Felis catus CDC42 (Cell division control protein 42 homolog)

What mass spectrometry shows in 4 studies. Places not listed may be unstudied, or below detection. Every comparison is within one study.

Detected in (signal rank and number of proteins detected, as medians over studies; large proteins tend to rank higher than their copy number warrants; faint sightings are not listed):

* blood serum — #270 of 1600 (1 study)
* connective tissue — #430 of 1800 (1 study)
* oocytes — #680 of 3200 (1 study)
* renal medulla — #640 of 2400 (1 study)
* renal cortex — #880 of 2600 (1 study)
* skeletal muscle — #970 of 2100 (1 study)